# RPS25 – 40S ribosomal protein S25, Canis lupus

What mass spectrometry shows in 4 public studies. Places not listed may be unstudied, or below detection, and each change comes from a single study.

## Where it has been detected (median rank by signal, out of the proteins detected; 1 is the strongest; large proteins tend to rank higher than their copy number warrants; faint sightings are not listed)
* endothelial colony-forming cells — no. 340 of 7200 (1 study)

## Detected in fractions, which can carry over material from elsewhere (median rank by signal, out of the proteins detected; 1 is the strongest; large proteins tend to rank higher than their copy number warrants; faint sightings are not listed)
* dog uterine stromal cells, extracellular vesicles — no. 63 of 2200 (1 study)
* jejunum, mucus — no. 290 of 3500 (1 study)
* duodenum, mucus — no. 290 of 3300 (1 study)
* ileum, mucus — no. 320 of 3100 (1 study)
* cecum, mucus — no. 360 of 2700 (1 study)
* distal colon, mucus — no. 460 of 3600 (1 study)
* proximal colon, mucus — no. 450 of 3200 (1 study)

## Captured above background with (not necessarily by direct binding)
* Pals1-APEX2-EGFP (0 min) vs NES-APEX2 control — streptavidin pull-downs of APEX2 proximity-labelled proteins from MDCK-II cells — 4.6x (n=4)